== Protein content of FACS-sorted cardiac endothelial cells from adult mice (rows 1–205 of 822) ==

Endothelial cells were sorted by flow cytometry from the hearts of adult male and female mice. The mice carried an inducible endothelial Cre (Cdh5-CreERT2) and floxed Bag3, which encodes a co-chaperone of HSP70. Because they received vehicle instead of tamoxifen, Bag3 was not deleted.

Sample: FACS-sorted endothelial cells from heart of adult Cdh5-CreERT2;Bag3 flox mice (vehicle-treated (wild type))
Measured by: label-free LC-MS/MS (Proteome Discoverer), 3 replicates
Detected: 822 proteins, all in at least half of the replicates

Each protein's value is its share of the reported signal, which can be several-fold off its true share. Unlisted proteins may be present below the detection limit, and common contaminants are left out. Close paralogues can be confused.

Histone H2A type 2-A (Hist2h2aa1): 13%; Histone H2B type 1-M (H2bc14): 13%; Histone H4 (H4c1): 7.4%; Enoyl-CoA delta isomerase 1, mitochondrial (Eci1): 2.8%; Desmoplakin (Dsp): 1.4%; ATP synthase F(1) complex catalytic subunit beta, mitochondrial (Atp5f1b): 1.4%; Actin, cytoplasmic 1 (Actb): 1.4%; Spectrin alpha, non-erythrocytic 1 (Sptan1): 1.1%; Spectrin beta chain, non-erythrocytic 1 (Sptbn1): 1.1%; Caveolae-associated protein 1 (Cavin1): 1.1%; Histone H1.2 (H1-2): 1.1%; Histone H1.4 (H1-4): 0.99%; Junction plakoglobin (Jup): 0.92%.
EH domain-containing protein 2 (Ehd2): 0.83%; Myosin-9 (Myh9): 0.79%; ATP synthase F(1) complex subunit alpha, mitochondrial (Atp5f1a): 0.77%; Histone H2A.Z (H2az1): 0.7%; EH domain-containing protein 1 (Ehd1): 0.7%; Lamin-B1 (Lmnb1): 0.69%; Fatty acid-binding protein, adipocyte (Fabp4): 0.68%; Vimentin (Vim): 0.64%; Prelamin-A/C (Lmna): 0.62%; Ubiquitin-ribosomal protein eS31 fusion protein (Rps27a): 0.6%; Annexin A2 (Anxa2): 0.59%; Interleukin enhancer-binding factor 3 (Ilf3): 0.54%; Histone H1.0 (H1-0): 0.44%.
Tubulin alpha-1B chain (Tuba1b): 0.4%; 4-trimethylaminobutyraldehyde dehydrogenase (Aldh9a1): 0.39%; Trifunctional enzyme subunit alpha, mitochondrial (Hadha): 0.38%; Tropomyosin 3, related sequence 7 (Tpm3-rs7): 0.37%; Calmodulin-2 (Calm2/Calm3/Calm1): 0.35%; Tubulin beta-4B chain (Tubb4b): 0.32%; Talin-1 (Tln1): 0.32%; Caveolin-1 (Cav1): 0.32%; Heat shock cognate 71 kDa protein (Hspa8): 0.31%; 14-3-3 protein epsilon (Ywhae): 0.3%; ADP/ATP translocase 1 (Slc25a4): 0.3%; Filamin-B (Flnb): 0.29%; AHNAK nucleoprotein (Ahnak): 0.28%.
Platelet glycoprotein 4 (Cd36): 0.27%; Elongation factor 1-alpha 1 (Eef1a1): 0.27%; Aconitate hydratase, mitochondrial (Aco2): 0.27%; Unconventional myosin-Ic (Myo1c): 0.26%; Fatty acid-binding protein 5 (Fabp5): 0.26%; Heterogeneous nuclear ribonucleoproteins A2/B1 (Hnrnpa2b1): 0.25%; Centrosomal protein of 162 kDa (Cep162): 0.25%; Core histone macro-H2A.1 (Macroh2a1): 0.25%; Myosin light chain 4 (Myl4): 0.24%; Caveolae-associated protein 2 (Cavin2): 0.24%; Malate dehydrogenase, mitochondrial (Mdh2): 0.23%; Electron transfer flavoprotein subunit beta (Etfb): 0.23%; Clathrin heavy chain (Cltc): 0.22%.
Peroxiredoxin-1 (Prdx1): 0.21%; Alpha-actinin-4 (Actn4): 0.2%; Plectin (Plec): 0.19%; Filamin-A (Flna): 0.19%; Endoplasmic reticulum chaperone BiP (Hspa5): 0.19%; Dihydropyrimidinase-like 2 (Dpysl2): 0.18%; Keratin, type I cytoskeletal 19 (Krt19): 0.18%; Na(+)/H(+) exchange regulatory cofactor NHE-RF (Nherf2): 0.18%; Protein disulfide-isomerase A3 (Pdia3): 0.18%; Glyceraldehyde-3-phosphate dehydrogenase (Gapdh): 0.18%; Myosin, light polypeptide 6, alkali, smooth muscle and non-muscle (Myl6): 0.17%; Heterogeneous nuclear ribonucleoprotein A3 (Hnrnpa3): 0.17%; Sarcoplasmic/endoplasmic reticulum calcium ATPase 2 (Atp2a2): 0.17%.
Heat shock 70 kDa protein 12B (Hspa12b): 0.17%; Heterogeneous nuclear ribonucleoprotein K (Hnrnpk): 0.16%; Annexin A5 (Anxa5): 0.16%; Moesin (Msn): 0.15%; Peptidyl-prolyl cis-trans isomerase A (Ppia): 0.15%; Trifunctional enzyme subunit beta, mitochondrial (Hadhb): 0.15%; Histone H1.5 (H1-5): 0.15%; Endoplasmin (Hsp90b1): 0.14%; Heat shock protein HSP 90-beta (Hsp90ab1): 0.14%; Nucleolin (Ncl): 0.14%; Heterogeneous nuclear ribonucleoprotein R (Hnrnpr): 0.13%; Cytochrome c oxidase subunit 4 isoform 1, mitochondrial (Cox4i1): 0.13%; Cytochrome b-c1 complex subunit 2, mitochondrial (Uqcrc2): 0.13%.
Caveolin-2 (Cav2): 0.13%; Monoglyceride lipase (Mgll): 0.13%; Arginase-1 (Arg1): 0.13%; Heterogeneous nuclear ribonucleoprotein U (Hnrnpu): 0.13%; Isocitrate dehydrogenase [NADP], mitochondrial (Idh2): 0.13%; Serpin H1 (Serpinh1): 0.13%; Cytochrome b-c1 complex subunit 1, mitochondrial (Uqcrc1): 0.13%; Heat shock protein beta-1 (Hspb1): 0.12%; Non-selective voltage-gated ion channel VDAC1 (Vdac1): 0.12%; Integrin beta-1 (Itgb1): 0.12%; Vinculin (Vcl): 0.12%; Cadherin-13 (Cdh13): 0.12%; RNA helicase (Ddx17): 0.12%.
High mobility group protein B1 (Hmgb1): 0.12%; Cytochrome c, somatic (Cycs): 0.12%; H3 clustered histone 14 (H3c14): 0.11%; Apolipoprotein A-I (Apoa1): 0.11%; Myosin-11 (Myh11): 0.11%; NADH-cytochrome b5 reductase (Cyb5r3): 0.1%; Myosin regulatory light chain 2, ventricular/cardiac muscle isoform (Myl2): 0.1%; Cytoplasmic dynein 1 heavy chain 1 (Dync1h1): 0.1%; Catenin alpha-1 (Ctnna1): 0.1%; Lamin B2 (Lmnb2): 0.1%; Myosin, light chain 12A, regulatory, non-sarcomeric (Myl12a): 0.1%; GTP-binding nuclear protein Ran (Ran): 0.1%; Myoglobin (Mb): 0.099%.
Troponin T, cardiac muscle (Tnnt2): 0.099%; Heterogeneous nuclear ribonucleoprotein M (Hnrnpm): 0.098%; 60 kDa heat shock protein, mitochondrial (Hspd1): 0.096%; Podocalyxin (Podxl): 0.094%; Lamina-associated polypeptide 2, isoforms alpha/zeta (Tmpo): 0.094%; T-complex protein 1 subunit gamma (Cct3): 0.092%; Probable ATP-dependent RNA helicase DDX5 (Ddx5): 0.092%; 2-oxoglutarate dehydrogenase complex component E1 (Ogdh): 0.092%; Heterogeneous nuclear ribonucleoprotein H1 (Hnrnph1): 0.091%; Very long-chain specific acyl-CoA dehydrogenase, mitochondrial (Acadvl): 0.089%; Elongation factor 2 (Eef2): 0.086%; Annexin A3 (Anxa3): 0.086%; Cytochrome b5 (Cyb5a): 0.085%.
Citrate synthase, mitochondrial (Cs): 0.085%; Aldehyde dehydrogenase, mitochondrial (Aldh2): 0.082%; Long-chain specific acyl-CoA dehydrogenase, mitochondrial (Acadl): 0.082%; Solute carrier family 25 member 3 (Slc25a3): 0.081%; Inter-alpha-trypsin inhibitor heavy chain H2 (Itih2): 0.08%; Large ribosomal subunit protein P2 (Rplp2): 0.078%; Cytochrome b-c1 complex subunit 7 (Uqcrb): 0.078%; Epoxide hydrolase 1 (Ephx1): 0.078%; Annexin A6 (Anxa6): 0.078%; Splicing factor proline/glutamine rich (polypyrimidine tract binding protein associated) (Sfpq): 0.078%; Antithrombin-III (Serpinc1): 0.077%; Cytochrome c1, heme protein, mitochondrial (Cyc1): 0.077%; Pyruvate kinase PKM (Pkm): 0.076%.
Guanine nucleotide-binding protein G(i) subunit alpha-2 (Gnai2): 0.076%; Alpha-enolase (Eno1): 0.076%; Protein disulfide-isomerase (P4hb): 0.076%; Tubulin beta-5 chain (Tubb5): 0.074%; Non-selective voltage-gated ion channel VDAC2 (Vdac2): 0.074%; ATP-dependent translocase ABCB1 (Abcb1a): 0.071%; Alpha-2-macroglobulin-P (A2m): 0.071%; Ras-related protein Rab-11B (Rab11b): 0.07%; High mobility group protein B2 (Hmgb2): 0.069%; Heterogeneous nuclear ribonucleoprotein L (Hnrnpl): 0.068%; F-actin-capping protein subunit alpha-1 (Capza1): 0.067%; Protein-glutamine gamma-glutamyltransferase 2 (Tgm2): 0.067%; Adiponectin (Adipoq): 0.067%.
Chromobox protein homolog 1 (Cbx1): 0.066%; Fructose-bisphosphate aldolase (Aldoa): 0.065%; Glutamate dehydrogenase 1, mitochondrial (Glud1): 0.064%; 3-ketoacyl-CoA thiolase, mitochondrial (Acaa2): 0.063%; ATP synthase F(1) complex subunit gamma, mitochondrial (Atp5f1c): 0.062%; Actin-binding LIM protein 1 (Ablim1): 0.062%; Glutathione S-transferase (Gstm1): 0.061%; Ras-related protein Rap-1A (Rap1a): 0.06%; MICOS complex subunit Mic60 (Immt): 0.059%; Dysferlin (Dysf): 0.059%; Sodium/potassium-transporting ATPase subunit alpha-1 (Atp1a1): 0.058%; Histocompatibility 2, D region locus 1 (H2-D1): 0.058%; Heterogeneous nuclear ribonucleoproteins C1/C2 (Hnrnpc): 0.056%.
Desmin (Des): 0.056%; RNA helicase (Dhx9): 0.056%; Transitional endoplasmic reticulum ATPase (Vcp): 0.055%; Ras-related protein Rab-7a (Rab7a): 0.055%; Large ribosomal subunit protein uL22 (Rpl17): 0.055%; Calreticulin (Calr): 0.054%; Ras-interacting protein 1 (Rasip1): 0.054%; Structural maintenance of chromosomes protein 3 (Smc3): 0.053%; Heterogeneous nuclear ribonucleoprotein D0 (Hnrnpd): 0.053%; Calnexin (Canx): 0.052%; Cytochrome c oxidase subunit 2 (Mtco2): 0.052%; Nuclear mitotic apparatus protein 1 (Numa1): 0.052%; Polyadenylate-binding protein 1 (Pabpc1): 0.05%.
Superoxide dismutase [Cu-Zn] (Sod1): 0.05%; L-lactate dehydrogenase (Ldha): 0.049%; ATP synthase peripheral stalk subunit OSCP, mitochondrial (Atp5po): 0.049%; Ras GTPase-activating-like protein IQGAP1 (Iqgap1): 0.049%; Peroxiredoxin-2 (Prdx2): 0.048%; Small ribosomal subunit protein uS2 (Rpsa): 0.048%; Septin (Septin11): 0.047%; Myosin regulatory light chain 2, atrial isoform (Myl7): 0.047%; Polypyrimidine tract binding protein 1 (Ptbp1): 0.046%; EH domain-containing protein 4 (Ehd4): 0.046%; Tropomyosin alpha-4 chain (Tpm4): 0.046%; Aspartate aminotransferase, mitochondrial (Got2): 0.045%; 10 kDa heat shock protein, mitochondrial (Hspe1): 0.045%.
Cytoskeleton-associated protein 4 (Ckap4): 0.044%; Heterogeneous nuclear ribonucleoprotein A/B (Hnrnpab): 0.044%; Small ribosomal subunit protein uS3 (Rps3): 0.044%; Tensin-1 (Tns1): 0.044%; Tropomyosin alpha-1 chain (Tpm1): 0.043%; Peptidyl-prolyl cis-trans isomerase B (Ppib): 0.043%; Sarcalumenin (Srl): 0.043%; 14-3-3 protein zeta/delta (Ywhaz): 0.042%; Acetyl-CoA acetyltransferase, mitochondrial (Acat1): 0.042%; Small ribosomal subunit protein eS8 (Rps8): 0.042%; Serine/arginine-rich splicing factor 3 (Srsf3): 0.042%; Caveolae-associated protein 3 (Cavin3): 0.041%; ATP synthase peripheral stalk subunit F6, mitochondrial (Atp5pf): 0.041%.
Alkaline phosphatase, tissue-nonspecific isozyme (Alpl): 0.04%; NADH-ubiquinone oxidoreductase 75 kDa subunit, mitochondrial (Ndufs1): 0.04%; Small ribosomal subunit protein uS4 (Rps9): 0.04%; Tight junction protein 2 (Tjp2): 0.04%; Histone H2B type 3-B (H2bc26): 0.04%; Sarcoplasmic/endoplasmic reticulum calcium ATPase 3 (Atp2a3): 0.04%; Peroxiredoxin-5, mitochondrial (Prdx5): 0.04%; Septin-2 (Septin2): 0.039%; Small ribosomal subunit protein uS5 (Rps2): 0.039%; Fatty acid-binding protein, heart (Fabp3): 0.039%.

Heart capillary endothelium takes up fatty acids for the underlying muscle, and the fatty-acid handling proteins Fabp4, Fabp5 and Cd36 rank high here. The caveolar proteins caveolin-1, Cavin1 and Ehd2 are also prominent. However, cardiomyocyte contractile proteins rank above these endothelial markers, so the sorted cells carry substantial cardiomyocyte material, and much of the mitochondrial signal likely comes from muscle cells.